# Os06g0133800 transketolase in Oryza sativa

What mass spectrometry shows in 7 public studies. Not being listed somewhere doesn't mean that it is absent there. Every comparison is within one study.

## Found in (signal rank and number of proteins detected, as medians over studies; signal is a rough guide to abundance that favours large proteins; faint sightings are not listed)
* seedling; no. 6 of 4200 (1 study)
* leaf; no. 16 of 6800 (4 studies, 11 to 34)
* leaf (Oryza sativa with Schizotetranychus oryzae); no. 14 of 510 (1 study)
* shoot; no. 51 of 4300 (1 study)
* shoot (Oryza sativa with Rhizoctonia solani); no. 53 of 4300 (1 study)
* seed; no. 410 of 6000 (1 study)

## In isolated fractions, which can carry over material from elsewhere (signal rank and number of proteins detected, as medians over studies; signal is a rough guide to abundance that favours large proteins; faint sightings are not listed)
* leaf, plasma membrane; no. 240 of 2000 (1 study)
* shoot, extracellular vesicles; no. 440 of 3900 (1 study)
* shoot, extracellular vesicles (Oryza sativa with Rhizoctonia solani); no. 450 of 3300 (1 study)

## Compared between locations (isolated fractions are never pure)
* seed vs leaf [Oryza sativa]: 8.1× lower (n=3)